# BCAM Uncharacterized protein, Cavia porcellus

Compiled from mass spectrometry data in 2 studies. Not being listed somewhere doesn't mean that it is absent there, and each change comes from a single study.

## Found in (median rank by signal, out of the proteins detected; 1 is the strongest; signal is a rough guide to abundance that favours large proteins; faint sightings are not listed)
- cochlea  no. 440 of 1300 (1 study)
- choroid  no. 1200 of 6700 (1 study)
- sclera  no. 1600 of 6100 (1 study)
- retina  no. 2200 of 6600 (1 study)